**Bos taurus FDXR (NADPH:adrenodoxin oxidoreductase, mitochondrial)**

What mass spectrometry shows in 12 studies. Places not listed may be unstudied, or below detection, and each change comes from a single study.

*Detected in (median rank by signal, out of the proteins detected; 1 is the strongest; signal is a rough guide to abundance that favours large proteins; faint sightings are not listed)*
  cumulus cells	no. 260 of 2100 (1 study)
  testis	no. 540 of 4400 (1 study)
  corpus luteum	no. 440 of 1700 (1 study)
  sperm	no. 880 of 1700 (3 studies, 750 to 1100)
  kidney	no. 1800 of 5200 (1 study)
  blastocyst	no. 1500 of 2300 (1 study)
  myoblasts	no. 2300 of 4800 (1 study)
  arcuate nucleus	no. 2300 of 4300 (1 study)
  MDBK cells (Bos taurus with Caprine alphaherpesvirus 1)	no. 2100 of 3100 (1 study)
  MDBK cells	no. 2200 of 3100 (1 study)

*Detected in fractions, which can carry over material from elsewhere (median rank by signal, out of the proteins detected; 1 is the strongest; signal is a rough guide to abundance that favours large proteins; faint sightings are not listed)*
  heart, mitochondria	no. 1000 of 3500 (1 study)

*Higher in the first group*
  estrous cycle day 8-12 vs day 5-7 — corpus luteum of German Fleckvieh dairy cows — 2.2x (n=8)